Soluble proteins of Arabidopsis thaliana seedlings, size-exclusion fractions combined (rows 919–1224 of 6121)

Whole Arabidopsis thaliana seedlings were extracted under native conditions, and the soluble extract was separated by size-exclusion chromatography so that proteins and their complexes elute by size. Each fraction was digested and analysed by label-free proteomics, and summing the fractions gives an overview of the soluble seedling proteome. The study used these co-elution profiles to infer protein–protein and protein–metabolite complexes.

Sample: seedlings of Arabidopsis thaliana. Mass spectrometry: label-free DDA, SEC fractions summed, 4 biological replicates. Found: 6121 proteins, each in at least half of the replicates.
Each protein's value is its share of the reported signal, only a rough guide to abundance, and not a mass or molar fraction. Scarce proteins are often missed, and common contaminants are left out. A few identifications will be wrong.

TIF4A-2 (Eukaryotic initiation factor 4A-2): 0.017%; UGT74C1 (UDP-glycosyltransferase 74C1): 0.017%; AT3G12050 (Aha1 domain-containing protein): 0.017%; UGT74F2 (UDP-glycosyltransferase 74F2): 0.017%; FD3 (Ferredoxin-3, chloroplastic): 0.017%; TGG5 (Myrosinase 5): 0.017%; rpl16 (Large ribosomal subunit protein uL16c): 0.017%; CAS (Exportin-2): 0.017%; At1g08110 (Lactoylglutathione lyase): 0.017%; GSA1 (Glutamate-1-semialdehyde 2,1-aminomutase 1, chloroplastic): 0.017%; TPS7 (Probable alpha,alpha-trehalose-phosphate synthase [UDP-forming] 7): 0.017%; PPD4 (PsbP domain-containing protein 4, chloroplastic): 0.017%; XYLA (Xylose isomerase): 0.017%; AKR4C11 (Aldo-keto reductase family 4 member C11): 0.016%; NRP1 (NAP1-related protein 1): 0.016%.
PYR4 (Dihydroorotase, mitochondrial): 0.016%; GRF5 (14-3-3-like protein GF14 upsilon): 0.016%; RPS10C (Small ribosomal subunit protein eS10x): 0.016%; CLPR3 (ATP-dependent Clp protease proteolytic subunit-related protein 3, chloroplastic): 0.016%; CLPR2 (ATP-dependent Clp protease proteolytic subunit-related protein 2, chloroplastic): 0.016%; AT4G19880 (Glutathione S-transferase family protein): 0.016%; RPS13 (Small ribosomal subunit protein uS13c): 0.016%; PHOS32 (Universal stress protein PHOS32): 0.016%; At1g73230 (Nascent polypeptide-associated complex subunit beta): 0.016%; FKBP15-2 (Peptidyl-prolyl cis-trans isomerase FKBP15-2): 0.016%; MES10 (Methylesterase 10): 0.016%; RPS2C (Small ribosomal subunit protein uS5x): 0.016%; At1g76010 (Alba DNA/RNA-binding protein): 0.016%; TUBB6 (Tubulin beta-6 chain): 0.016%; ACBP6 (Acyl-CoA-binding domain-containing protein 6): 0.016%.
RPL13AA (Large ribosomal subunit protein uL13z): 0.016%; UBP6 (Ubiquitin carboxyl-terminal hydrolase 6): 0.016%; OVA6 (Proline--tRNA ligase, chloroplastic/mitochondrial): 0.016%; GSTU17 (Glutathione S-transferase U17): 0.016%; PDF1A (Peptide deformylase 1A, chloroplastic/mitochondrial): 0.016%; XPO1 (Protein EXPORTIN 1A): 0.016%; PP2AA2 (Serine/threonine-protein phosphatase 2A 65 kDa regulatory subunit A beta isoform): 0.016%; PRP39-1 (Pre-mRNA-processing factor 39-1): 0.016%; GRXS15 (Monothiol glutaredoxin-S15, mitochondrial): 0.016%; MES2 (Methylesterase 2): 0.016%; PAHX (Phytanoyl-CoA dioxygenase): 0.016%; RGP5 (Probable UDP-arabinopyranose mutase 5): 0.016%; At5g58490 (NAD(P)-binding Rossmann-fold superfamily protein): 0.015%; At4g18440 (L-Aspartase-like family protein): 0.015%; CLPC2 (Chaperone protein ClpC2, chloroplastic): 0.015%.
D14 (Strigolactone esterase D14): 0.015%; SEC13A (Protein transport protein SEC13 homolog A): 0.015%; G6PD6 (Glucose-6-phosphate 1-dehydrogenase 6, cytoplasmic): 0.015%; CYFBP (Fructose-1,6-bisphosphatase, cytosolic): 0.015%; RPL21 (Large ribosomal subunit protein bL21c): 0.015%; AT4G16060.1 (unknown protein): 0.015%; SUMO1 (Small ubiquitin-related modifier 1): 0.015%; AT5G36210.1 (alpha/beta-Hydrolases superfamily protein): 0.015%; AT5G41970.1 (Metal-dependent protein hydrolase): 0.015%; SSU1 (3-isopropylmalate dehydratase small subunit 1): 0.015%; rpl14 (Large ribosomal subunit protein uL14c): 0.015%; UBP14 (Ubiquitin carboxyl-terminal hydrolase 14): 0.015%; STIC2 (Nucleoid-associated protein At2g24020, chloroplastic): 0.015%; NIFS1 (Cysteine desulfurase, mitochondrial): 0.015%; SEC23F (Protein transport protein SEC23 F): 0.015%.
DAPF (Diaminopimelate epimerase, chloroplastic): 0.015%; AT5G08570.1 (Pyruvate kinase family protein): 0.015%; SEC24B (Protein transport protein SEC24 B): 0.015%; At3g53560 (Tetratricopeptide repeat (TPR)-like superfamily protein): 0.015%; RGGC (RGG repeats nuclear RNA binding protein C): 0.015%; AIG2A (Protein AIG2 A): 0.015%; JAL41 (Jacalin-related lectin 41): 0.015%; At2g35450 (catalytics): 0.015%; RPL34B (Large ribosomal subunit protein eL34y): 0.015%; At1g14210 (Ribonuclease T2 family protein): 0.015%; At4g09670 (Uncharacterized oxidoreductase At4g09670): 0.015%; FOLD4 (Bifunctional protein FolD 4, chloroplastic): 0.015%; rps7-A (Small ribosomal subunit protein uS7cz/uS7cy): 0.015%; RPS3A (Small ribosomal subunit protein uS3z): 0.015%; RAF1.2 (Rubisco accumulation factor 1.2, chloroplastic): 0.015%.
AMC4 (Metacaspase-4): 0.015%; IDH6 (Isocitrate dehydrogenase [NAD] catalytic subunit 6, mitochondrial): 0.015%; At3g57050 (Cystathionine beta-lyase, chloroplastic): 0.015%; LIGB (Extradiol ring-cleavage dioxygenase): 0.015%; At3g54400 (Eukaryotic aspartyl protease family protein): 0.015%; RPS27B/RPS27A (Small ribosomal subunit protein eS27y): 0.015%; At5g52970 (Thylakoid lumenal 15.0 kDa protein 2, chloroplastic): 0.015%; LFNR2 (Ferredoxin--NADP reductase, leaf isozyme 2, chloroplastic): 0.014%; CYP38 (Peptidyl-prolyl cis-trans isomerase CYP38, chloroplastic): 0.014%; HMGS (Hydroxymethylglutaryl-CoA synthase): 0.014%; PDH-E1 BETA (Pyruvate dehydrogenase E1 component subunit beta-2, chloroplastic): 0.014%; ILA (Protein ILITYHIA): 0.014%; PTP1 (Protein-tyrosine-phosphatase PTP1): 0.014%; RPS30A (Small ribosomal subunit protein eS30z/eS30y/eS30x): 0.014%; CLO (110 kDa U5 small nuclear ribonucleoprotein component CLO): 0.014%.
LON1 (Lon protease homolog 1, mitochondrial): 0.014%; At1g14950 (Polyketide cyclase/dehydrase and lipid transport superfamily protein): 0.014%; AT5G14260 (Rubisco methyltransferase family protein): 0.014%; SDR1 ((+)-neomenthol dehydrogenase): 0.014%; RD21A (Cysteine proteinase RD21A): 0.014%; RPN9A (26S proteasome non-ATPase regulatory subunit 13 homolog A): 0.014%; SEC13B (Protein transport protein SEC13 homolog B): 0.014%; At5g47840 (Adenylate kinase 2, chloroplastic): 0.014%; At1g27030 (unknown protein): 0.014%; RPL38A (Large ribosomal subunit protein eL38z/eL38y): 0.014%; FD1 (Ferredoxin-1, chloroplastic): 0.014%; CYT1 (Mannose-1-phosphate guanylyltransferase 1): 0.014%; At3g05900 (neurofilament protein-related): 0.014%; BRO1 (Vacuolar-sorting protein BRO1): 0.014%; GLY3 (Persulfide dioxygenase ETHE1 homolog, mitochondrial): 0.014%.
CSP41A (Chloroplast stem-loop binding protein of 41 kDa a, chloroplastic): 0.014%; CLPP2 (ATP-dependent Clp protease proteolytic subunit 2, mitochondrial): 0.014%; AT1G29250.1 (Alba DNA/RNA-binding protein): 0.014%; AT1G45201.1 (triacylglycerol lipase-like 1): 0.014%; At1g06650 (1-aminocyclopropane-1-carboxylate oxidase homolog 3): 0.014%; At5g46580 (Pentatricopeptide repeat-containing protein At5g46580, chloroplastic): 0.014%; PYR1 (Abscisic acid receptor PYR1): 0.014%; PETE (Plastocyanin minor isoform, chloroplastic): 0.014%; At2g40600 (appr-1-p processing enzyme family protein): 0.014%; PDIL1-3 (Protein disulfide isomerase-like 1-3): 0.014%; SKP1A (SKP1-like protein 1A): 0.014%; At5g65750 (2-oxoglutarate dehydrogenase, E1 component): 0.014%; HSP90-3 (Heat shock protein 90-3): 0.014%; NSP4 (Thiohydroximate-O-sulfate sulfur/sulfate-lyase (nitrile-forming) NSP4): 0.014%; At5g13030 (unknown protein): 0.014%.
PAP13 (Probable plastid-lipid-associated protein 13, chloroplastic): 0.014%; RPS28A (Small ribosomal subunit protein eS28z/eS28y): 0.014%; ARGAH2 (Arginase 2, chloroplastic/mitochondrial): 0.014%; MLP329 (MLP-like protein 329): 0.014%; rps8 (Small ribosomal subunit protein uS8c): 0.014%; AT1G76140 (Prolyl oligopeptidase family protein): 0.014%; RBP45A (Polyadenylate-binding protein RBP45A): 0.013%; TRPA1 (Tryptophan synthase alpha chain): 0.013%; PSBO2 (Oxygen-evolving enhancer protein 1-2, chloroplastic): 0.013%; LTA3 (Dihydrolipoyllysine-residue acetyltransferase component 1 of pyruvate dehydrogenase complex, mitochondrial): 0.013%; SOT17 (Cytosolic sulfotransferase 17): 0.013%; S-ACP-DES5 (Stearoyl-[acyl-carrier-protein] 9-desaturase 5, chloroplastic): 0.013%; CYN (Cyanate hydratase): 0.013%; RPL29 (Large ribosomal subunit protein uL29c): 0.013%; HLB1 (Protein HLB1): 0.013%.
ELF5A-3 (Eukaryotic translation initiation factor 5A-3): 0.013%; At4g39280 (Phenylalanine--tRNA ligase alpha subunit, cytoplasmic): 0.013%; EMB86 (Alanine--tRNA ligase, chloroplastic/mitochondrial): 0.013%; PUB1 (Probable ubiquitin conjugation factor E4): 0.013%; RPS7B (Small ribosomal subunit protein eS7y): 0.013%; RPL36C (Large ribosomal subunit protein eL36x): 0.013%; PRMT13 (Probable histone-arginine methyltransferase 1.3): 0.013%; CSN4 (COP9 signalosome complex subunit 4): 0.013%; AT1G56050.1 (GTP-binding protein-related): 0.013%; At5g35170 (Adenylate kinase 5, chloroplastic): 0.013%; SGT1B (Protein SGT1 homolog B): 0.013%; DEGP2 (Protease Do-like 2, chloroplastic): 0.013%; FER1 (Ferritin-1, chloroplastic): 0.013%; HSP70-16 (Heat shock 70 kDa protein 16): 0.013%; OVA2 (Isoleucine--tRNA ligase, chloroplastic/mitochondrial): 0.013%.
rps11 (Small ribosomal subunit protein uS11c): 0.013%; MSR4 (Peptide methionine sulfoxide reductase A4, chloroplastic): 0.013%; AT5G35430.1 (Tetratricopeptide repeat (TPR)-like superfamily protein): 0.013%; At3g26720 (Alpha-mannosidase At3g26720): 0.013%; VCS (Enhancer of mRNA-decapping protein 4): 0.013%; FBA4 (Fructose-bisphosphate aldolase 4, cytosolic): 0.013%; AKHSDH2 (Bifunctional aspartokinase/homoserine dehydrogenase 2, chloroplastic): 0.013%; PRF3 (Profilin-3): 0.013%; ASE2 (Amidophosphoribosyltransferase 2, chloroplastic): 0.013%; AAE7 (Acetate/butyrate--CoA ligase AAE7, peroxisomal): 0.013%; At5g13980 (Probable alpha-mannosidase At5g13980): 0.013%; RPL35AD (Large ribosomal subunit protein eL33x): 0.013%; AT1G21350 (Thioredoxin superfamily protein): 0.013%; At3g15020 (Malate dehydrogenase 2, mitochondrial): 0.013%; MAP1D (Methionine aminopeptidase 1D, chloroplastic/mitochondrial): 0.013%.
AT5G23830 (MD-2-related lipid recognition domain-containing protein): 0.013%; AT1G73180 (Eukaryotic translation initiation factor eIF2A family protein): 0.013%; At5g19370 (Rhodanese-like/PpiC domain-containing protein 12, chloroplastic): 0.013%; UBP13 (Ubiquitin C-terminal hydrolase 13): 0.013%; NTRC (NADPH-dependent thioredoxin reductase 3): 0.013%; AXS2 (UDP-D-apiose/UDP-D-xylose synthase 2): 0.013%; FLA2 (Fasciclin-like arabinogalactan protein 2): 0.013%; EIF4A3 (Eukaryotic initiation factor 4A-III homolog): 0.013%; SHM2 (Serine hydroxymethyltransferase 2, mitochondrial): 0.013%; PUR5 (Phosphoribosylformylglycinamidine cyclo-ligase, chloroplastic): 0.013%; At1g06900 (Nardilysin-like): 0.013%; rps19 (Small ribosomal subunit protein uS19c): 0.013%; AT3G61540.1 (alpha/beta-Hydrolases superfamily protein): 0.013%; GPP2 ((DL)-glycerol-3-phosphatase 2): 0.013%; At5g39570 (Uncharacterized protein At5g39570): 0.013%.
CSD1 (Superoxide dismutase [Cu-Zn] 1): 0.013%; At1g02150 (Pentatricopeptide repeat-containing protein At1g02150): 0.012%; SCPL26 (Serine carboxypeptidase-like 26): 0.012%; RPL7C (Large ribosomal subunit protein uL30x): 0.012%; At3g50520 (Phosphoglycerate mutase-like protein 4): 0.012%; At1g65010 (Putative WEB family protein At1g65010, chloroplastic): 0.012%; FAHD1 (Oxaloacetate tautomerase FAHD1, mitochondrial): 0.012%; At5g48480 (Uncharacterized protein At5g48480): 0.012%; PAI2 (N-(5'-phosphoribosyl)anthranilate isomerase 2, chloroplastic): 0.012%; UGT78D1 (Flavonol-3-O-rhamnosyltransferase): 0.012%; At1g04420 (NAD(P)-linked oxidoreductase superfamily protein): 0.012%; AT3G07480.1 (2Fe-2S ferredoxin-like superfamily protein): 0.012%; VPS29 (Vacuolar protein sorting-associated protein 29): 0.012%; FHY (Bifunctional riboflavin kinase/FMN phosphatase): 0.012%; ASA1 (Anthranilate synthase alpha subunit 1, chloroplastic): 0.012%.
BTF3 (Basic transcription factor 3): 0.012%; AMI1 (Amidase 1): 0.012%; RNJ (Ribonuclease J): 0.012%; DEGP8 (Protease Do-like 8, chloroplastic): 0.012%; RPS9 (Small ribosomal subunit protein uS9c): 0.012%; ARA1 (L-arabinokinase): 0.012%; LA1 (La protein 1): 0.012%; CYP37 (Peptidyl-prolyl cis-trans isomerase CYP37, chloroplastic): 0.012%; RPS12A (Small ribosomal subunit protein eS12z): 0.012%; MPK4 (Mitogen-activated protein kinase 4): 0.012%; SSU2 (3-isopropylmalate dehydratase small subunit 2): 0.012%; At3g04600 (Tryptophan--tRNA ligase, cytoplasmic): 0.012%; At3g60450 (Phosphoglycerate mutase family protein): 0.012%; At4g13720 (Inosine triphosphate pyrophosphatase): 0.012%; PPD1 (PsbP domain-containing protein 1, chloroplastic): 0.012%.
UGD3 (UDP-glucose 6-dehydrogenase 3): 0.012%; ALDH6B2 (Methylmalonate-semialdehyde dehydrogenase [acylating], mitochondrial): 0.012%; AT1G02080 (transcription regulators): 0.012%; CER2 (Protein ECERIFERUM 2): 0.012%; ADF10 (Actin-depolymerizing factor 10): 0.012%; CHI3 (Probable chalcone--flavanone isomerase 3): 0.012%; DDB1A (DNA damage-binding protein 1a): 0.012%; At1g22410 (Class-II DAHP synthetase family protein): 0.012%; UBC36 (Ubiquitin-conjugating enzyme E2 36): 0.012%; PMRT15 (Protein arginine N-methyltransferase 1.5): 0.012%; DELTA-OAT (Ornithine aminotransferase, mitochondrial): 0.012%; ACLA-1 (ATP-citrate synthase alpha chain protein 1): 0.012%; DRP1A (Phragmoplastin DRP1A): 0.012%; NAA15 (N-terminal acetyltransferase A complex auxiliary subunit NAA15): 0.012%; TOC159 (Translocase of chloroplast 159, chloroplastic): 0.012%.
FAD-OXR (Berberine bridge enzyme-like 22): 0.012%; AARE (Acylamino-acid-releasing enzyme): 0.012%; EMB2247 (Valine--tRNA ligase, chloroplastic/mitochondrial 2): 0.012%; MRF3 (MA3 DOMAIN-CONTAINING TRANSLATION REGULATORY FACTOR 3): 0.012%; At1g67680 (SRP72 RNA-binding domain): 0.012%; APS4 (ATP sulfurylase 4, chloroplastic): 0.012%; CIP1 (COP1-interactive protein 1): 0.012%; At5g11580 (Regulator of chromosome condensation (RCC1) family protein): 0.012%; NIA1 (Nitrate reductase [NADH] 1): 0.011%; ENODL2 (Early nodulin-like protein 2): 0.011%; UGT89C1 (Flavonol 7-O-rhamnosyltransferase): 0.011%; accD (Acetyl-coenzyme A carboxylase carboxyl transferase subunit beta, chloroplastic): 0.011%; AT3G03270 (Adenine nucleotide alpha hydrolases-like superfamily protein): 0.011%; AT3G23570.1 (alpha/beta-Hydrolases superfamily protein): 0.011%; VLN4 (Villin-4): 0.011%.
ABCF1 (ABC transporter F family member 1): 0.011%; FER3 (Ferritin-3, chloroplastic): 0.011%; At3g22850 (Aluminium induced protein with YGL and LRDR motifs): 0.011%; RPP2A (Large ribosomal subunit protein P2z): 0.011%; PPA2 (Soluble inorganic pyrophosphatase 2): 0.011%; At2g20760 (Clathrin light chain 1): 0.011%; At4g18930 (Cyclic phosphodiesterase): 0.011%; GC6 (Golgin candidate 6): 0.011%; RPL17 (Large ribosomal subunit protein bL17c): 0.011%; At1g78830 (EP1-like glycoprotein 2): 0.011%; At5g38830 (Cysteine--tRNA ligase 2, cytoplasmic): 0.011%; CSD2 (Superoxide dismutase [Cu-Zn] 2, chloroplastic): 0.011%; UGT74D1 (UDP-glycosyltransferase 74D1): 0.011%; At1g06550 (3-hydroxyisobutyryl-CoA hydrolase-like protein 5): 0.011%; NQR (NADPH:quinone oxidoreductase): 0.011%.
ALPHAC-AD (AP-2 complex subunit alpha-2): 0.011%; AT5G38530.1 (tryptophan synthase beta type 2): 0.011%; At4g33760 (Aspartate--tRNA ligase, chloroplastic/mitochondrial): 0.011%; FMT (Clustered mitochondria protein): 0.011%; GPX8 (Probable glutathione peroxidase 8): 0.011%; BCHC2 (BEACH domain-containing protein C2): 0.011%; OVA3 (Glutamate--tRNA ligase, chloroplastic/mitochondrial): 0.011%; TOPP2 (Serine/threonine-protein phosphatase PP1 isozyme 2): 0.011%; RH11 (DEAD-box ATP-dependent RNA helicase 11): 0.011%; RPL27 (Large ribosomal subunit protein bL27c): 0.011%; PER45 (Peroxidase 45): 0.011%; BCA5 (Beta carbonic anhydrase 5, chloroplastic): 0.011%; AT3G19010 (2-oxoglutarate (2OG) and Fe(II)-dependent oxygenase superfamily protein): 0.011%; SS1 (Starch synthase 1, chloroplastic/amyloplastic): 0.011%; At5g47190 (Large ribosomal subunit protein bL19cy): 0.011%.
RBP45C (Polyadenylate-binding protein RBP45C): 0.011%; At3g60440 (Phosphoglycerate mutase family protein): 0.011%; HST (Shikimate O-hydroxycinnamoyltransferase): 0.011%; TIF3H1 (Eukaryotic translation initiation factor 3 subunit H): 0.011%; CHLH (Magnesium-chelatase subunit ChlH, chloroplastic): 0.011%; IGPS (Indole-3-glycerol phosphate synthase, chloroplastic): 0.011%; rps18 (Small ribosomal subunit protein bS18c): 0.011%; THA2 (Probable low-specificity L-threonine aldolase 2): 0.011%; GLYR2 (Glyoxylate/succinic semialdehyde reductase 2, chloroplastic): 0.011%; LPA3 (Protein LPA3): 0.011%; AT3G56130 (biotin/lipoyl attachment domain-containing protein): 0.011%; JAL33 (Jacalin-related lectin 33): 0.011%; PCBER1 (Phenylcoumaran benzylic ether reductase 1): 0.011%; CLPP6 (ATP-dependent Clp protease proteolytic subunit 6, chloroplastic): 0.011%; ECR1 (NEDD8-activating enzyme E1 catalytic subunit): 0.011%.
TL17 (Thylakoid lumenal 17.4 kDa protein, chloroplastic): 0.011%; CSN3 (COP9 signalosome complex subunit 3): 0.011%; At1g62640 (Beta-ketoacyl-[acyl-carrier-protein] synthase III, chloroplastic): 0.011%; At1g07750 (RmlC-like cupins superfamily protein): 0.011%; CSY3 (Citrate synthase 3, peroxisomal): 0.011%; NAP1;3 (Nucleosome assembly protein 1;3): 0.011%; AHP2 (Histidine-containing phosphotransfer protein 2): 0.011%; SCPL49 (Serine carboxypeptidase-like 49): 0.011%; VHA-D (V-type proton ATPase subunit D): 0.011%; RPS19C (Small ribosomal subunit protein eS19x): 0.011%; MLP328 (MLP-like protein 328): 0.011%; HISN1B (ATP phosphoribosyltransferase 2, chloroplastic): 0.011%; DSP4 (Phosphoglucan phosphatase DSP4, chloroplastic): 0.011%; ATS1 (Glycerol-3-phosphate acyltransferase, chloroplastic): 0.01%; rps15 (Small ribosomal subunit protein uS15c): 0.01%.
RPL10AB (Large ribosomal subunit protein uL1y): 0.01%; DAAT (D-amino-acid transaminase, chloroplastic): 0.01%; ITPK1 (Inositol-tetrakisphosphate 1-kinase 1): 0.01%; SBT1.7 (Subtilisin-like protease SBT1.7): 0.01%; IGMT4 (Indole glucosinolate O-methyltransferase 4): 0.01%; PPC3 (Phosphoenolpyruvate carboxylase 3): 0.01%.